mogs Mannosyl-oligosaccharide glucosidase, Danio rerio

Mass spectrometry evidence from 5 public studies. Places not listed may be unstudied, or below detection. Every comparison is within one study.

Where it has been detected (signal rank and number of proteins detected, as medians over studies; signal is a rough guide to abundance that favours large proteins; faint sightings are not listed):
- larval trunk; no. 680 of 5700 (1 study)
- embryo; no. 920 of 3800 (1 study)
- liver; no. 1100 of 5200 (1 study)
- gastrointestinal tract; no. 1000 of 1700 (1 study)
- PAC2 cells; no. 3200 of 6400 (1 study)

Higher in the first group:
- zebrafish PAC2 embryonic cell line cultured cells; day 28 (late stationary phase) vs day 4 (early exponential phase): 1.7-fold (n=3)